**Bos taurus KCTD12 Potassium channel tetramerization domain containing 12 [G3N3D4]**

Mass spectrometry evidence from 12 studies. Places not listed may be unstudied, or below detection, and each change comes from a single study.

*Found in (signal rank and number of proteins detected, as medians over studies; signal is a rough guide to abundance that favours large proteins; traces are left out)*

  peripheral blood lymphocytes: #160 of 1900 (1 study)
  corpus luteum: #400 of 1700 (1 study)
  submandibular gland: #600 of 3100 (1 study)
  anterior pituitary: #870 of 3800 (1 study)
  milk somatic cells: #640 of 1500 (1 study)
  arcuate nucleus: #1200 of 4300 (1 study)
  testis: #1500 of 4400 (1 study)
  kidney: #1900 of 5200 (1 study)
  rumen epithelium: #1500 of 3000 (1 study)
  cumulus cells: #1400 of 2100 (1 study)

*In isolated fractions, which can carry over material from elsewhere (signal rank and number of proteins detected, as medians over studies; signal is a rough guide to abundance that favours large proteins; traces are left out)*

  bone, guanidine HCl extract: #170 of 620 (1 study)
  oviduct, decellularized extracellular matrix: #570 of 2500 (1 study)

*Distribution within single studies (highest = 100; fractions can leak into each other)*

  oviduct decellularized extracellular matrix 100, ovarian medulla decellularized extracellular matrix 81, ovarian cortex decellularized extracellular matrix 63, endometrium decellularized extracellular matrix 47

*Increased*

  estrous cycle day 8-12 vs day 5-7, in corpus luteum of German Fleckvieh dairy cows: 1.7-fold (n=8)

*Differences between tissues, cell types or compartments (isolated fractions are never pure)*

  endometrium vs oviduct, in Bos taurus decellularized extracellular matrix: 2.1-fold lower (n=10)